**Sus scrofa XP_003354039.2 lamin-B2**

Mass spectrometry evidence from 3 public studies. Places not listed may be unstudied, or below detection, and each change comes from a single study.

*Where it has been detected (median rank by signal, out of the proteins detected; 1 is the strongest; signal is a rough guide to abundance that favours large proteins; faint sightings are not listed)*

  skeletal muscle (thigh) — #420 of 1700 (1 study)
  skeletal muscle (upper arm) — #450 of 1600 (1 study)
  skeletal muscle — #770 of 1800 (2 studies, 420 to 1100)
  heart — #830 of 1700 (1 study)
  muscle satellite cells — #1800 of 2700 (1 study)